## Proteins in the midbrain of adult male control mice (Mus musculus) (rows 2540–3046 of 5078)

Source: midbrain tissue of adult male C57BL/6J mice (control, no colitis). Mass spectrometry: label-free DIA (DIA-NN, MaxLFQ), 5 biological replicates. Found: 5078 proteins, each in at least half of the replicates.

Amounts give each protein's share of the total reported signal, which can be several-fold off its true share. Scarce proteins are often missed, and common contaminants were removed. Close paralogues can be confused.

2540. Tm9sf4 — 30 ppm
2541. Tnks1bp1 — 30 ppm
2542. Akt1s1 — 30 ppm
2543. Ap3s1 — 30 ppm
2544. Seh1l — 30 ppm
2545. Heatr5b — 30 ppm
2546. Csnk1e — 30 ppm
2547. Crbn — 30 ppm
2548. Pi4kb — 30 ppm
2549. Bsdc1 — 30 ppm
2550. Nrxn2 — 30 ppm
2551. Mras — 30 ppm
2552. Samd14 — 30 ppm
2553. Nudt18 — 29 ppm
2554. Wipf2 — 29 ppm
2555. Slc44a1 — 29 ppm
2556. Lrsam1 — 29 ppm
2557. Ncam2 — 29 ppm
2558. Nup93 — 29 ppm
2559. Rmc1 — 29 ppm
2560. Fam98c — 29 ppm
2561. Rab33a — 29 ppm
2562. Btbd8 — 29 ppm
2563. Sptbn4 — 29 ppm
2564. Ctsb — 29 ppm
2565. Pank1 — 29 ppm
2566. Cd47 — 29 ppm
2567. S100a1 — 29 ppm
2568. Stxbp5 — 29 ppm
2569. Zer1 — 29 ppm
2570. Stard7 — 29 ppm
2571. Ccar1 — 29 ppm
2572. Serpinb1b — 29 ppm
2573. Hdac5 — 29 ppm
2574. Plcd1 — 29 ppm
2575. Mug1 — 29 ppm
2576. Ankhd1 — 29 ppm
2577. Gabbr2 — 29 ppm
2578. Ntmt1 — 29 ppm
2579. Zdhhc17 — 29 ppm
2580. Ogfr — 29 ppm
2581. Mrpl4 — 29 ppm
2582. Rnf220 — 29 ppm
2583. Recql — 29 ppm, seen in 4 of 5
2584. Sirt3 — 29 ppm
2585. Armcx3 — 29 ppm
2586. Vps13a — 29 ppm
2587. Tubgcp3 — 29 ppm
2588. Brd4 — 29 ppm
2589. Rundc3a — 29 ppm
2590. Dpp9 — 29 ppm
2591. Kifap3 — 29 ppm
2592. Rab28 — 29 ppm
2593. Dgkb — 29 ppm
2594. Gnal — 29 ppm, seen in 4 of 5
2595. Ppip5k2 — 29 ppm
2596. Bltp2 — 29 ppm
2597. Kank4 — 29 ppm
2598. Mrps28 — 29 ppm
2599. Polr3b — 29 ppm
2600. Dgkz — 29 ppm
2601. Tbk1 — 29 ppm
2602. Niban2 — 29 ppm
2603. Smpd1 — 29 ppm
2604. Hebp2 — 29 ppm, seen in 4 of 5
2605. Agpat4 — 29 ppm
2606. Prrc2b — 29 ppm
2607. Prkdc — 29 ppm
2608. Wdr91 — 29 ppm
2609. Slc25a12 — 29 ppm
2610. Atg5 — 29 ppm
2611. Gfod1 — 28 ppm
2612. Carmil1 — 28 ppm
2613. Lzic — 28 ppm
2614. Plekhf2 — 28 ppm
2615. Ubr3 — 28 ppm
2616. Th — 28 ppm
2617. Spire1 — 28 ppm
2618. Tbrg4 — 28 ppm
2619. Agrn — 28 ppm
2620. Polr3d — 28 ppm
2621. Cdk11b — 28 ppm
2622. Arhgap23 — 28 ppm
2623. Zfyve19 — 28 ppm
2624. Wbp11 — 28 ppm
2625. Rufy2 — 28 ppm
2626. Ablim2 — 28 ppm
2627. Nudt12 — 28 ppm
2628. Trappc4 — 28 ppm
2629. Slc8a1 — 28 ppm
2630. Gldc — 28 ppm
2631. Zyg11b — 28 ppm
2632. Cacna2d2 — 28 ppm
2633. Nek9 — 28 ppm
2634. Rimkla — 28 ppm
2635. Ahcyl2 — 28 ppm
2636. Dyrk1a — 28 ppm
2637. Lpin2 — 28 ppm
2638. Agtpbp1 — 28 ppm
2639. Ptpre — 28 ppm
2640. Arhgef1 — 28 ppm
2641. Rab24 — 28 ppm
2642. Ccdc9 — 28 ppm
2643. Arid1a — 28 ppm
2644. Hdhd5 — 28 ppm
2645. Nudcd2 — 28 ppm
2646. Nap1l5 — 28 ppm
2647. Prps2 — 28 ppm
2648. Cpne4 — 28 ppm
2649. Mvk — 28 ppm
2650. Mrpl47 — 28 ppm, seen in 3 of 5
2651. Cracd — 28 ppm
2652. Cstf1 — 28 ppm
2653. Fam117b — 28 ppm
2654. Rab9a — 28 ppm
2655. Flot2 — 28 ppm
2656. Pcmtd1 — 28 ppm
2657. Ccdc124 — 27 ppm
2658. Vdac3 — 27 ppm
2659. Cog3 — 27 ppm
2660. Cert1 — 27 ppm
2661. Rab27b — 27 ppm
2662. Gcat — 27 ppm
2663. Hnrnph3 — 27 ppm
2664. Rab8b — 27 ppm
2665. Ccz1 — 27 ppm
2666. Ca5b — 27 ppm
2667. Cpsf1 — 27 ppm
2668. Ppig — 27 ppm
2669. Atp9a — 27 ppm
2670. Trip10 — 27 ppm
2671. Exosc8 — 27 ppm
2672. Tax1bp1 — 27 ppm
2673. Vps29 — 27 ppm
2674. Anks1a — 27 ppm
2675. Capn7 — 27 ppm
2676. Apbb1 — 27 ppm
2677. Tmpo — 27 ppm
2678. Cdc42bpa — 27 ppm
2679. Iglon5 — 27 ppm
2680. Dgke — 27 ppm
2681. Sort1 — 27 ppm
2682. Irf2bpl — 27 ppm
2683. Elac2 — 27 ppm
2684. Ndufaf3 — 27 ppm
2685. Sfxn3 — 27 ppm
2686. Garnl3 — 27 ppm
2687. Adam22 — 27 ppm
2688. Ighv5-9 — 27 ppm
2689. Rtn4ip1 — 27 ppm
2690. Smad3 — 27 ppm
2691. Acad10 — 27 ppm
2692. Mcat — 27 ppm
2693. Tmem43 — 27 ppm
2694. Prkcd — 27 ppm
2695. Acaa1a — 27 ppm
2696. Xrn2 — 27 ppm
2697. Ewsr1 — 27 ppm
2698. Lyplal1 — 26 ppm
2699. Galnt2 — 26 ppm
2700. Txndc12 — 26 ppm
2701. Kng1 — 26 ppm
2702. Fubp3 — 26 ppm
2703. Vac14 — 26 ppm
2704. Fbxw5 — 26 ppm
2705. Trio — 26 ppm
2706. Rapgef1 — 26 ppm
2707. Sntb1 — 26 ppm
2708. Arhgef9 — 26 ppm
2709. Sema4a — 26 ppm
2710. Selenoo — 26 ppm
2711. Commd1 — 26 ppm
2712. Emd — 26 ppm
2713. Psmg1 — 26 ppm
2714. Ist1 — 26 ppm
2715. Wdr11 — 26 ppm
2716. Qrsl1 — 26 ppm
2717. Ppp1r8 — 26 ppm
2718. Parp1 — 26 ppm
2719. Coq7 — 26 ppm
2720. Prmt2 — 26 ppm
2721. Trp53i11 — 26 ppm
2722. Tanc1 — 26 ppm
2723. Lman2l — 26 ppm
2724. Plch2 — 26 ppm
2725. Osbpl3 — 26 ppm, seen in 3 of 5
2726. C2cd5 — 26 ppm
2727. Dab1 — 26 ppm
2728. Galt — 26 ppm
2729. Dad1 — 26 ppm
2730. Parvb — 26 ppm
2731. Ptprn2 — 26 ppm
2732. Myh11 — 26 ppm, seen in 4 of 5
2733. Mtmr9 — 26 ppm
2734. Ilkap — 26 ppm
2735. Rps6kb1 — 26 ppm
2736. Gpkow — 26 ppm
2737. Dock4 — 26 ppm
2738. Ubl7 — 26 ppm
2739. Hdac10 — 26 ppm
2740. Immt — 26 ppm
2741. Dennd1a — 26 ppm
2742. Iqgap1 — 26 ppm
2743. Cntfr — 26 ppm
2744. Zswim8 — 26 ppm
2745. Kcnc3 — 26 ppm
2746. Mtss2 — 26 ppm
2747. Sart1 — 26 ppm
2748. Itfg2 — 26 ppm
2749. Cog4 — 26 ppm
2750. Csnk2b — 26 ppm
2751. Fmnl1 — 26 ppm
2752. Nrxn3 — 26 ppm
2753. Srsf10 — 26 ppm
2754. Xdh — 26 ppm
2755. Sec22b — 26 ppm
2756. Mrpl18 — 26 ppm
2757. Adnp — 25 ppm
2758. Exoc6b — 25 ppm
2759. Slc1a4 — 25 ppm
2760. Rad21 — 25 ppm
2761. Rmnd5a — 25 ppm
2762. Dguok — 25 ppm
2763. Ppp1r18 — 25 ppm
2764. Stx6 — 25 ppm
2765. Glb1 — 25 ppm
2766. Lin7b — 25 ppm
2767. Ube2j1 — 25 ppm
2768. Rftn2 — 25 ppm
2769. Afg1l — 25 ppm
2770. Gpld1 — 25 ppm
2771. Rps6ka1 — 25 ppm
2772. Fkbp8 — 25 ppm
2773. Pcyox1l — 25 ppm
2774. Rbm12 — 25 ppm
2775. Stk11 — 25 ppm
2776. Ubac1 — 25 ppm
2777. Cnn1 — 25 ppm
2778. Prmt8 — 25 ppm
2779. Cstf2 — 25 ppm
2780. Rpp30 — 25 ppm
2781. Brox — 25 ppm
2782. Wfs1 — 25 ppm
2783. Rcn2 — 25 ppm
2784. Ctu2 — 25 ppm
2785. Xrcc5 — 25 ppm
2786. Uros — 25 ppm
2787. Cntnap4 — 25 ppm
2788. Erlin2 — 25 ppm
2789. Gmppa — 25 ppm
2790. Gab1 — 25 ppm
2791. Ripor1 — 25 ppm
2792. Chn1 — 25 ppm
2793. Myo6 — 25 ppm
2794. Terf2ip — 25 ppm
2795. Sema7a — 25 ppm
2796. Rrbp1 — 25 ppm
2797. Dzank1 — 25 ppm
2798. Tjp1 — 25 ppm
2799. Mogs — 25 ppm
2800. Slc2a1 — 25 ppm
2801. Pdlim4 — 25 ppm
2802. Itpkb — 25 ppm
2803. Tns1 — 25 ppm
2804. Znfx1 — 25 ppm
2805. Taok1 — 25 ppm
2806. Cyp51a1 — 25 ppm
2807. Bckdk — 25 ppm
2808. Psme3 — 25 ppm
2809. Xpo4 — 25 ppm
2810. Ltn1 — 25 ppm
2811. Ddi2 — 25 ppm
2812. Mtfp1 — 25 ppm
2813. Aass — 25 ppm
2814. Hddc2 — 25 ppm
2815. Tigar — 25 ppm
2816. Amacr — 25 ppm
2817. Ppm1e — 25 ppm
2818. Ipo13 — 25 ppm
2819. Sin3a — 25 ppm
2820. Fam177a1 — 25 ppm
2821. Rpa1 — 25 ppm
2822. Pcyt1b — 25 ppm
2823. Wdr6 — 25 ppm
2824. C9orf72 — 25 ppm
2825. Hpf1 — 25 ppm
2826. Rgs3 — 25 ppm
2827. Nup88 — 25 ppm
2828. Tsr2 — 25 ppm
2829. Ankrd28 — 24 ppm
2830. Akt3 — 24 ppm
2831. Sytl2 — 24 ppm
2832. Ndufaf2 — 24 ppm
2833. Ablim1 — 24 ppm
2834. Palld — 24 ppm
2835. Xpot — 24 ppm
2836. Wapl — 24 ppm
2837. Macrod2 — 24 ppm
2838. Pitrm1 — 24 ppm
2839. Snx18 — 24 ppm
2840. Kras — 24 ppm
2841. Nrbf2 — 24 ppm
2842. Prpf3 — 24 ppm
2843. Mrps34 — 24 ppm
2844. Sirpa — 24 ppm
2845. Txlna — 24 ppm
2846. Irf3 — 24 ppm
2847. Polr2a — 24 ppm
2848. Fry — 24 ppm
2849. Anapc5 — 24 ppm
2850. Cyp46a1 — 24 ppm
2851. Cnot2 — 24 ppm
2852. Gfpt1 — 24 ppm
2853. Esyt1 — 24 ppm
2854. Dym — 24 ppm
2855. Dusp3 — 24 ppm
2856. Depdc5 — 24 ppm
2857. Yy1 — 24 ppm
2858. 2610301B20Rik — 24 ppm
2859. Crlf3 — 24 ppm
2860. Kif1b — 24 ppm
2861. Ube4a — 24 ppm
2862. Pcid2 — 24 ppm
2863. Ciao2a — 24 ppm
2864. Mrpl13 — 24 ppm
2865. Slc25a18 — 24 ppm
2866. Eef1akmt2 — 24 ppm
2867. Pmm2 — 24 ppm
2868. Ptges2 — 24 ppm
2869. Skic2 — 24 ppm
2870. Dync2i2 — 24 ppm
2871. Ppp4r4 — 24 ppm
2872. Gcc2 — 24 ppm
2873. Ighg2b — 24 ppm
2874. Ighv1-31 — 24 ppm
2875. Tfb1m — 24 ppm
2876. Kctd8 — 24 ppm
2877. Fip1l1 — 24 ppm
2878. Tdrp — 24 ppm
2879. Toe1 — 24 ppm
2880. Ascc1 — 24 ppm
2881. Ndufs4 — 24 ppm
2882. Epg5 — 24 ppm
2883. Mtmr3 — 24 ppm
2884. Dock5 — 24 ppm
2885. Strip1 — 23 ppm
2886. Sergef — 23 ppm
2887. Clptm1 — 23 ppm
2888. Stim1 — 23 ppm
2889. Nenf — 23 ppm
2890. Dhx30 — 23 ppm
2891. Rimbp2 — 23 ppm
2892. Fam151b — 23 ppm
2893. Nanp — 23 ppm
2894. Cspg4 — 23 ppm
2895. Neo1 — 23 ppm
2896. Lipa — 23 ppm
2897. Q9D9H8, Mitochondrial protein C2orf69 homolog — 23 ppm
2898. Mars2 — 23 ppm
2899. Cog1 — 23 ppm
2900. Pkn1 — 23 ppm
2901. Bdh2 — 23 ppm
2902. Ptdss2 — 23 ppm
2903. Hpcal4 — 23 ppm
2904. Thumpd3 — 23 ppm
2905. Ppp6r3 — 23 ppm
2906. Dnajc27 — 23 ppm
2907. Anapc4 — 23 ppm
2908. Ptcd3 — 23 ppm
2909. Fbxl15 — 23 ppm
2910. Trmt1 — 23 ppm
2911. Txn2 — 23 ppm
2912. Casp3 — 23 ppm
2913. Tbc1d22a — 23 ppm
2914. Igkv3-7 — 23 ppm
2915. Anxa1 — 23 ppm
2916. Nudt16 — 23 ppm
2917. Trappc6b — 23 ppm
2918. Pde10a — 23 ppm
2919. Riok3 — 23 ppm
2920. Tyw5 — 23 ppm
2921. Rpn2 — 23 ppm
2922. Flii — 23 ppm
2923. Lrrc20 — 23 ppm
2924. Vps39 — 23 ppm
2925. Tmed7 — 23 ppm
2926. Sf1 — 23 ppm
2927. Stac2 — 23 ppm
2928. Iws1 — 23 ppm
2929. Nup133 — 23 ppm
2930. Impdh1 — 23 ppm
2931. Ddx21 — 23 ppm
2932. Pde2a — 23 ppm
2933. Dcun1d2 — 23 ppm
2934. Mrpl58 — 23 ppm
2935. Grip2 — 23 ppm
2936. Trim46 — 23 ppm
2937. Mrrf — 23 ppm
2938. Bin2 — 23 ppm
2939. Mtmr2 — 23 ppm
2940. Cdv3 — 23 ppm
2941. Rela — 23 ppm
2942. Tusc3 — 23 ppm
2943. Ca7 — 23 ppm
2944. Kazn — 23 ppm
2945. Camk2b — 23 ppm
2946. Pus1 — 23 ppm
2947. Smarcd3 — 23 ppm
2948. Zfyve1 — 23 ppm
2949. Stat3 — 23 ppm
2950. Luc7l — 23 ppm
2951. Mybbp1a — 23 ppm
2952. Rac1 — 23 ppm
2953. Gla — 22 ppm
2954. Calcoco1 — 22 ppm
2955. Pde4b — 22 ppm
2956. Wars2 — 22 ppm
2957. Ccdc85a — 22 ppm
2958. Dnajc2 — 22 ppm
2959. Dennd4a — 22 ppm
2960. Mrps5 — 22 ppm
2961. Serpine2 — 22 ppm
2962. Ech1 — 22 ppm
2963. Ythdc2 — 22 ppm
2964. Krt19 — 22 ppm
2965. Kbtbd2 — 22 ppm
2966. Nudt16l1 — 22 ppm
2967. Rb1cc1 — 22 ppm
2968. Znf638 — 22 ppm
2969. Tmub1 — 22 ppm
2970. Kbtbd3 — 22 ppm
2971. Sec16a — 22 ppm
2972. Psmd10 — 22 ppm
2973. Cd2bp2 — 22 ppm
2974. Anxa4 — 22 ppm
2975. Zmiz2 — 22 ppm
2976. Pex6 — 22 ppm
2977. Ankh — 22 ppm
2978. Gnaq — 22 ppm
2979. Thoc3 — 22 ppm
2980. Rab3ip — 22 ppm
2981. Ranbp2 — 22 ppm
2982. Hcls1 — 22 ppm
2983. Ddhd2 — 22 ppm
2984. Faah — 22 ppm
2985. Atxn3 — 22 ppm
2986. Znf385a — 22 ppm
2987. Usp19 — 22 ppm
2988. Tgfbrap1 — 22 ppm
2989. Rbck1 — 22 ppm
2990. Srp14 — 22 ppm
2991. Tmx3 — 22 ppm
2992. Edc3 — 22 ppm
2993. Cdc73 — 22 ppm
2994. Grb10 — 22 ppm
2995. Focad — 22 ppm
2996. Mcm3 — 22 ppm
2997. Msh2 — 22 ppm
2998. Inpp5a — 22 ppm
2999. Golga4 — 22 ppm
3000. 2010300C02Rik — 22 ppm
3001. Smu1 — 22 ppm
3002. Golt1b — 22 ppm
3003. Atp5mf — 22 ppm
3004. Smarcal1 — 22 ppm
3005. Ipo11 — 22 ppm
3006. Becn1 — 22 ppm
3007. Trappc11 — 22 ppm
3008. Jakmip1 — 22 ppm
3009. Mettl13 — 22 ppm
3010. Gdap2 — 22 ppm
3011. Pnpla8 — 22 ppm
3012. Elfn2 — 22 ppm
3013. Ppfia1 — 22 ppm
3014. Atp5me — 22 ppm
3015. Syap1 — 22 ppm
3016. Dhps — 22 ppm
3017. Krt8 — 22 ppm
3018. Rras — 22 ppm
3019. Stx16 — 22 ppm
3020. Dap3 — 22 ppm
3021. Ash2l — 22 ppm
3022. Itpr1 — 22 ppm
3023. F13a1 — 22 ppm
3024. Atp2b4 — 22 ppm
3025. Slc7a14 — 22 ppm
3026. Vps16 — 22 ppm
3027. Apba2 — 22 ppm
3028. Wdr17 — 22 ppm
3029. Lancl3 — 22 ppm
3030. Adk — 22 ppm
3031. Rps7 — 22 ppm
3032. Pde4d — 22 ppm
3033. Rap2c — 22 ppm
3034. Csrp2 — 21 ppm
3035. Cpeb3 — 21 ppm
3036. Usp31 — 21 ppm
3037. Plekho2 — 21 ppm
3038. Dbt — 21 ppm
3039. Fgd4 — 21 ppm
3040. Tbc1d25 — 21 ppm
3041. Szt2 — 21 ppm
3042. Dvl1 — 21 ppm
3043. Dlgap4 — 21 ppm
3044. Glmn — 21 ppm
3045. Bbox1 — 21 ppm
3046. Smg6 — 21 ppm